Equus caballus SEC13 Protein SEC13 homolog

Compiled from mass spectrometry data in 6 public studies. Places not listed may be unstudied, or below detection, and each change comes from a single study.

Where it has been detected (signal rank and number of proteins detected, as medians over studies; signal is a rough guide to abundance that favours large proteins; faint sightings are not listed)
myofibroblasts | rank 700 of 3200 (1 study)
superficial digital flexor tendon | rank 1000 of 4600 (1 study)
common digital extensor tendon | rank 1100 of 3800 (1 study)
right atrium | rank 1400 of 3900 (2 studies, 810 to 1900)
articular cartilage | rank 1300 of 3000 (1 study)
left ventricle | rank 1400 of 3600 (2 studies, 760 to 2000)
deep digital flexor tendon | rank 1500 of 3900 (1 study)
right ventricle | rank 2000 of 4600 (1 study)
left atrium | rank 1700 of 3100 (3 studies, 720 to 2000)